== crygm5 – Crygm5 protein in Danio rerio ==

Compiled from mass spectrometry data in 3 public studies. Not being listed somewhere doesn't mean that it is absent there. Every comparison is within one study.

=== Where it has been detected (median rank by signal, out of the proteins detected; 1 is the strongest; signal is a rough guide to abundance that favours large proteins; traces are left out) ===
- eye — no. 220 of 1700 (2 studies, 210 to 220)

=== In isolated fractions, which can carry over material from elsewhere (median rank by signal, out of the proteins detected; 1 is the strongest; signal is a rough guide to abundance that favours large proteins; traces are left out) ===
- lens, cortex — no. 34 of 1600 (1 study)
- lens, nucleus — no. 40 of 1500 (1 study)